Title: Rattus norvegicus NAD(+) hydrolase SARM1 (Sarm1)

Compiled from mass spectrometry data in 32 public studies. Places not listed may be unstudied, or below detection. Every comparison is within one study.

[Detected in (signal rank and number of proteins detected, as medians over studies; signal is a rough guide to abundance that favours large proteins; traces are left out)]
trigeminal ganglion; #970 of 4800 (1 study)
cortical neurons; #950 of 3300 (2 studies, 930 to 960)
cerebellar white matter; #1200 of 4900 (1 study)
cerebellum molecular layer; #1400 of 5100 (1 study)
nucleus accumbens; #1700 of 5900 (2 studies, 1300 to 2100)
spinal cord; #1800 of 6200 (3 studies, 610 to 3500)
cultured neuronal cells; #1900 of 6300 (1 study)
frontal cortex; #1800 of 5800 (2 studies, 1300 to 2300)
medial prefrontal cortex; #1600 of 4500 (1 study)
INS-1E cells; #2000 of 6300 (2 studies, 1500 to 2400)
brain; #1400 of 3300 (3 studies, 1200 to 3100)
lateral septum; #1600 of 3800 (1 study)
hippocampus; #1800 of 4800 (7 studies, 1500 to 2600)
neurointermediate lobe of pituitary; #2400 of 7400 (2 studies, 2200 to 2700)
medial amygdala; #2300 of 4500 (1 study)
PC12 cells; #2600 of 3700 (2 studies, 2400 to 2700)
left ventricle; #3800 of 5400 (1 study)

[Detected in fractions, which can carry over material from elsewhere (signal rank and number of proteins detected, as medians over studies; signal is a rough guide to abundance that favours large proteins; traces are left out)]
cultured neurons, membranes; #360 of 2300 (1 study)
INS-1E cells, nucleus; #810 of 9300 (1 study)
brain, synaptic vesicles; #780 of 3200 (1 study)
frontal cortex, synaptosomes; #1300 of 6700 (1 study)
INS-1E cells, cytoplasm; #1900 of 6800 (1 study)

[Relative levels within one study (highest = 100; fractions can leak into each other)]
fractions of INS-1E cells: nucleus 100, cytoplasm 22, whole 16, membranes 6

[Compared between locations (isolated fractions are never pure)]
Rattus norvegicus INS-1E cells; membrane fraction vs total lysate: 3-fold lower (n=3)
Rattus norvegicus INS-1E cells; nucleus vs total lysate: 5.9-fold higher (n=3)